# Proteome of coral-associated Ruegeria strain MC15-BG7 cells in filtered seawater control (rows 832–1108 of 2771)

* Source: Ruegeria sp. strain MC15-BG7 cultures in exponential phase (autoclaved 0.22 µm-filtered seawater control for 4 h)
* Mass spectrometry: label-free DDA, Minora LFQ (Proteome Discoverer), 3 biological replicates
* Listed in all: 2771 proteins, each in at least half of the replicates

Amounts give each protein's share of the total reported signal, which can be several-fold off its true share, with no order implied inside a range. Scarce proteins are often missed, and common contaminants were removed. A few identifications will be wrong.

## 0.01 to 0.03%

| id | description |
| --- | --- |
| A5_00052 | Beta sliding clamp |
| A5_00082 | hypothetical protein |
| A5_00116 | hypothetical protein |
| A5_00123 | hypothetical protein |
| A5_00171 | Chaperone protein ClpB |
| A5_00225 | hypothetical protein |
| A5_00237 | hypothetical protein |
| A5_00284 | Denitrification regulatory protein NirQ |
| A5_00387 | hypothetical protein |
| A5_00515 | hypothetical protein |
| A5_00536 | Protein YeeZ |
| A5_00575 | DNA polymerase I |
| A5_00714 | hypothetical protein |
| A5_00731 | Urocanate hydratase |
| A5_00798 | Short-chain-enoyl-CoA hydratase |
| A5_00819 | Outer-membrane lipoprotein carrier protein |
| A5_00843 | putative lipoprotein YiaD |
| A5_00844 | NAD(P)H-dependent FMN reductase |
| A5_00877 | hypothetical protein |
| A5_00914 | Elongation factor Tu |
| A5_01188 | Aerobic cobaltochelatase subunit CobT |
| A5_01214 | 50S ribosomal protein L31 |
| A5_01256 | Cystathionine beta-lyase PatB |
| A5_01460 | Outer membrane protein A |
| A5_01602 | Inner membrane protein YbhL |
| A5_01711 | Outer membrane protein assembly factor BamD |
| A5_01927 | Glycine--tRNA ligase beta subunit |
| A5_01953 | hypothetical protein |
| A5_02200 | Lon protease |
| A5_02380 | High-affinity branched-chain amino acid transport ATP-binding protein LivF |
| A5_02395 | FeS cluster assembly protein SufD |
| A5_02396 | putative ATP-dependent transporter SufC |
| A5_02409 | Alanine--tRNA ligase |
| A5_02468 | Indole-3-glycerol phosphate synthase |
| A5_02596 | Nucleoside triphosphate pyrophosphohydrolase |
| A5_02739 | Malonyl CoA-acyl carrier protein transacylase |
| A5_02747 | hypothetical protein |
| A5_02753 | Nitrogen regulatory protein P-II |
| A5_02810 | hypothetical protein |
| A5_02843 | Sarcosine oxidase subunit beta |
| A5_02985 | L-glyceraldehyde 3-phosphate reductase |
| A5_03206 | 3-hydroxy-3-isohexenylglutaryl-CoA/hydroxy-methylglutaryl-CoA lyase |
| A5_03241 | Gamma-glutamyl-gamma-aminobutyrate hydrolase PuuD |
| A5_03271 | hypothetical protein |
| A5_03322 | Glucose-6-phosphate 1-dehydrogenase |
| A5_03339 | Adenine phosphoribosyltransferase |
| A5_03366 | hypothetical protein |
| A5_03464 | 3-oxoacyl-[acyl-carrier-protein] synthase 1 |
| A5_03506 | Outer membrane transporter protein TsaT |
| A5_03512 | 1,2-phenylacetyl-CoA epoxidase, subunit A |
| A5_03613 | hypothetical protein |
| A5_03647 | hypothetical protein |
| A5_03673 | Argininosuccinate lyase |
| A5_03703 | hypothetical protein |
| A5_03738 | Small-conductance mechanosensitive channel |
| A5_03773 | Pyruvate kinase |
| A5_03786 | Acetyl-coenzyme A carboxylase carboxyl transferase subunit alpha |
| A5_03787 | Tn3 family transposase TnXax1 |
| A5_03946 | Glucose-1-phosphate thymidylyltransferase 2 |
| A5_03952 | hypothetical protein |
| A5_04095 | Bifunctional aspartate aminotransferase and L-aspartate beta-decarboxylase |
| A5_04136 | hypothetical protein |
| A5_04171 | Na(+)-translocating NADH-quinone reductase subunit F |
| B4_00046 | Glucose 1-dehydrogenase |
| B4_00105 | hypothetical protein |
| B4_00409 | 4-methylaminobutanoate oxidase (formaldehyde-forming) |
| B4_00696 | hypothetical protein |
| B4_00815 | Na(+)-translocating NADH-quinone reductase subunit F |
| B4_00842 | putative soluble pyridine nucleotide transhydrogenase |
| B4_00879 | NAD-dependent methanol dehydrogenase |
| B4_00899 | Vitamin B12 import ATP-binding protein BtuD |
| B4_01045 | Carbamoyl-phosphate synthase large chain |
| B4_01049 | Methylmalonyl-CoA mutase |
| B4_01154 | Acetylglutamate kinase |
| B4_01273 | Elongation factor P |
| B4_01347 | Aspartyl/glutamyl-tRNA(Asn/Gln) amidotransferase subunit B |
| B4_01416 | Methylmalonyl-CoA carboxyltransferase 12S subunit |
| B4_01423 | NADH-quinone oxidoreductase subunit B |
| B4_01524 | V-type sodium ATPase subunit B |
| B4_01578 | CTP synthase |
| B4_01583 | Adenylosuccinate synthetase |
| B4_01596 | Glutathione amide reductase |
| B4_01696 | NAD-dependent dihydropyrimidine dehydrogenase subunit PreA |
| B4_01709 | hypothetical protein |
| B4_01731 | Outer membrane protein OprM |
| B4_01922 | Ribonuclease E |
| B4_02029 | Acyl-CoA dehydrogenase |
| B4_02034 | hypothetical protein |
| B4_02088 | Inosine-5'-monophosphate dehydrogenase |
| B4_02095 | hypothetical protein |
| B4_02238 | Orotate phosphoribosyltransferase |
| B4_02265 | 3-oxoacyl-[acyl-carrier-protein] reductase FabG |
| B4_02371 | hypothetical protein |
| B4_02434 | Succinyl-diaminopimelate desuccinylase |
| B4_02486 | 1-(5-phosphoribosyl)-5-[(5- phosphoribosylamino)methylideneamino] imidazole-4-carboxamide isomerase |
| B4_02489 | 3-oxoacyl-[acyl-carrier-protein] reductase FabG |
| B4_02516 | hypothetical protein |
| B4_02520 | Adenylosuccinate lyase |
| B4_02561 | Citrate synthase |
| B4_02759 | Phosphogluconate dehydratase |
| B4_02777 | S-methyl-5'-thioadenosine phosphorylase |
| B4_02795 | Metalloprotease TldD |
| B4_02915 | 3-hydroxydecanoyl-[acyl-carrier-protein] dehydratase |
| B4_02979 | Electron transfer flavoprotein subunit alpha |
| B4_03067 | Signal recognition particle 54 kDa protein |
| B4_03112 | D-alanine aminotransferase |
| B4_03177 | Chorismate synthase |
| B4_03186 | Transcriptional regulatory protein OmpR |
| B4_03474 | Fructose import ATP-binding protein FrcA |
| B4_03717 | Phenylalanine--tRNA ligase alpha subunit |
| B4_03814 | Aspartate carbamoyltransferase |
| B4_03896 | Succinate--CoA ligase |
| B4_03904 | Mesaconyl-CoA hydratase |
| B4_03948 | Glutathione synthetase |
| B4_03999 | Lysine--tRNA ligase |
| B4_04259 | Bifunctional aspartate aminotransferase and L-aspartate beta-decarboxylase |
| B4_04268 | hypothetical protein |
| B4_04285 | Glutathione import ATP-binding protein GsiA |
| B4_04376 | Chaperone protein DnaJ |
| B4_04415 | NADP-dependent malic enzyme |
| B4_04541 | Vitamin B12 import ATP-binding protein BtuD |
| B4_04560 | HTH-type transcriptional regulator GntR |
| B4_04702 | hypothetical protein |
| B4_04747 | Iron uptake protein A1 |
| B4_04785 | DNA polymerase I |
| B4_04859 | Phosphoserine aminotransferase |
| B4_04898 | Putrescine--pyruvate aminotransferase |
| B4_04954 | hypothetical protein |
| B4_05129 | hypothetical protein |
| BG7_00017 | Pyridoxine/pyridoxamine 5'-phosphate oxidase |
| BG7_00042 | Fumarate hydratase class II |
| BG7_00049 | Aminopyrimidine aminohydrolase |
| BG7_00057 | Acrylyl-CoA reductase AcuI |
| BG7_00229 | Phosphoribosylformylglycinamidine synthase subunit PurS |
| BG7_00250 | hypothetical protein |
| BG7_00264 | hypothetical protein |
| BG7_00334 | O-acetylserine dependent cystathionine beta-synthase |
| BG7_00386 | Outer membrane protein OprM |
| BG7_00394 | Outer membrane transporter protein TsaT |
| BG7_00405 | Iron-sulfur cluster carrier protein |
| BG7_00476 | hypothetical protein |
| BG7_00491 | Ketol-acid reductoisomerase (NADP(+)) |
| BG7_00539 | Adenylosuccinate synthetase |
| BG7_00569 | Transcriptional repressor NrdR |
| BG7_00578 | Glutamate dehydrogenase |
| BG7_00750 | putative enoyl-CoA hydratase echA8 |
| BG7_00758 | Acyl-CoA dehydrogenase, short-chain specific |
| BG7_00761 | Bifunctional protein GlmU |
| BG7_00790 | Malate synthase G |
| BG7_00796 | hypothetical protein |
| BG7_00850 | Imidazoleglycerol-phosphate dehydratase |
| BG7_00876 | Lipoprotein-releasing system transmembrane protein LolE |
| BG7_00878 | Proline--tRNA ligase |
| BG7_00915 | hypothetical protein |
| BG7_00936 | hypothetical protein |
| BG7_00940 | hypothetical protein |
| BG7_00952 | D-glycerate 2-kinase |
| BG7_00956 | Glutathione import ATP-binding protein GsiA |
| BG7_01036 | Arginine deiminase |
| BG7_01117 | KHG/KDPG aldolase |
| BG7_01123 | hypothetical protein |
| BG7_01133 | S-methyl-5'-thioadenosine phosphorylase |
| BG7_01236 | L-lactate dehydrogenase |
| BG7_01261 | PhoH-like protein |
| BG7_01292 | Periplasmic alpha-galactoside-binding protein |
| BG7_01364 | hypothetical protein |
| BG7_01384 | Tn3 family transposase TnXax1 |
| BG7_01417 | hypothetical protein |
| BG7_01418 | hypothetical protein |
| BG7_01419 | 50S ribosomal protein L19 |
| BG7_01431 | 3-(3-hydroxy-phenyl)propionate/3-hydroxycinnamic acid hydroxylase |
| BG7_01440 | 50S ribosomal protein L35 |
| BG7_01443 | Pyruvate kinase |
| BG7_01447 | D-alanine aminotransferase |
| BG7_01583 | hypothetical protein |
| BG7_01589 | Glutamate--tRNA ligase 1 |
| BG7_01660 | Succinate--CoA ligase |
| BG7_01673 | hypothetical protein |
| BG7_01695 | Electron transfer flavoprotein-ubiquinone oxidoreductase |
| BG7_01707 | hypothetical protein |
| BG7_01743 | Small-conductance mechanosensitive channel |
| BG7_01806 | Glutathione-binding protein GsiB |
| BG7_02078 | hypothetical protein |
| BG7_02149 | hypothetical protein |
| BG7_02255 | Putative thiamine biosynthesis protein |
| BG7_02268 | Sulfate/thiosulfate import ATP-binding protein CysA |
| BG7_02280 | Carbonic anhydrase 1 |
| BG7_02370 | Alpha-2-macroglobulin |
| BG7_02374 | hypothetical protein |
| BG7_02419 | hypothetical protein |
| BG7_02421 | hypothetical protein |
| BG7_02440 | Ribokinase |
| BG7_02475 | NAD/NADP-dependent betaine aldehyde dehydrogenase |
| BG7_02495 | Aminomethyltransferase |
| BG7_02496 | Glycine cleavage system H protein |
| BG7_02530 | Putrescine--pyruvate aminotransferase |
| BG7_02621 | NAD(P)H-dependent FMN reductase |
| BG7_02641 | Nucleoid-associated protein YbaB |
| BG7_02703 | 50S ribosomal protein L24 |
| BG7_02860 | putative manganese-dependent inorganic pyrophosphatase |
| BG7_02876 | putative bifunctional SAT/APS kinase |
| BG7_03011 | Bacterioferritin |
| BG7_03241 | P-loop guanosine triphosphatase YjiA |
| BG7_03247 | hypothetical protein |
| BG7_03275 | Flavin-dependent thymidylate synthase |
| BG7_03311 | hypothetical protein |
| BG7_03312 | Sarcosine oxidase subunit beta |
| BG7_03326 | Multidrug resistance protein MexA |
| BG7_03327 | hypothetical protein |
| BG7_03350 | Aconitate hydratase A |
| BG7_03356 | Adenylosuccinate lyase |
| BG7_03407 | Putative peroxiredoxin bcp |
| BG7_03589 | D-beta-hydroxybutyrate dehydrogenase |
| BG7_03674 | Vitamin B12 import ATP-binding protein BtuD |
| BG7_03721 | Solute-binding protein |
| BG7_03893 | Limonene 1,2-monooxygenase |
| BG7_04043 | HTH-type transcriptional repressor NagR |
| BG7_04054 | hypothetical protein |
| BG7_04078 | hypothetical protein |
| BG7_04089 | Protein phosphatase PrpC |
| BG7_04109 | Vitamin B12 import ATP-binding protein BtuD |
| BG7_04288 | hypothetical protein |
| BG7_04291 | hypothetical protein |
| BG7_04338 | hypothetical protein |
| BG7_04372 | hypothetical protein |
| BG7_04477 | hypothetical protein |

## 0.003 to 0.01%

| id | description |
| --- | --- |
| A5_00187 | hypothetical protein |
| A5_00557 | Inositol 2-dehydrogenase/D-chiro-inositol 3-dehydrogenase |
| A5_00728 | Imidazolonepropionase |
| A5_01333 | Bacterioferritin |
| A5_01561 | hypothetical protein |
| A5_01716 | Creatinase |
| A5_02384 | hypothetical protein |
| A5_02689 | Dihydrolipoyl dehydrogenase |
| A5_02738 | 3-oxoacyl-[acyl-carrier-protein] reductase FabG |
| A5_03217 | Glutamine--fructose-6-phosphate aminotransferase [isomerizing] |
| B4_00139 | Bifunctional chorismate mutase/prephenate dehydratase |
| B4_01468 | D-alanyl-D-alanine carboxypeptidase DacC |
| B4_01531 | V-type sodium ATPase catalytic subunit A |
| B4_01903 | hypothetical protein |
| B4_02039 | Guanylate kinase |
| B4_02153 | Xanthine phosphoribosyltransferase |
| B4_02453 | Acetoin:2,6-dichlorophenolindophenol oxidoreductase subunit alpha |
| B4_02788 | Threonine synthase |
| B4_03865 | Argininosuccinate lyase |
| B4_04810 | 4-formylbenzenesulfonate dehydrogenase TsaC1/TsaC2 |
| BG7_00018 | hypothetical protein |
| BG7_00230 | Phosphoribosylaminoimidazole-succinocarboxamide synthase |
| BG7_00259 | Inosine-5'-monophosphate dehydrogenase |
| BG7_00456 | RNA polymerase sigma factor RpoH |
| BG7_00488 | hypothetical protein |
| BG7_00931 | hypothetical protein |
| BG7_01144 | Threonine synthase |
| BG7_01151 | Metalloprotease TldD |
| BG7_01175 | Formate--tetrahydrofolate ligase |
| BG7_01555 | Myo-inositol 2-dehydrogenase |
| BG7_01883 | Orotidine 5'-phosphate decarboxylase |
| BG7_01977 | hypothetical protein |
| BG7_02287 | Aspartate-semialdehyde dehydrogenase 2 |
| BG7_02291 | 4-hydroxy-2-oxo-heptane-1,7-dioate aldolase |
| BG7_02321 | Cytochrome c-551 |
| BG7_02460 | 4-hydroxy-tetrahydrodipicolinate reductase |
| BG7_02717 | Protein translocase subunit SecY |
| BG7_02784 | hypothetical protein |
| BG7_02907 | Putative NAD(P)H nitroreductase YdjA |
| BG7_02915 | hypothetical protein |
| BG7_02963 | Carbon monoxide dehydrogenase medium chain |
| BG7_03174 | Esterase YbfF |
| BG7_03268 | Aspartate/prephenate aminotransferase |
| BG7_03358 | hypothetical protein |
| BG7_03398 | Phosphoglycerate kinase |
| BG7_03547 | hypothetical protein |
| BG7_03551 | hypothetical protein |
| BG7_03655 | dTDP-glucose 4,6-dehydratase |
| BG7_03957 | Ureidoglycolate lyase |
| BG7_04290 | hypothetical protein |
| BG7_04323 | hypothetical protein |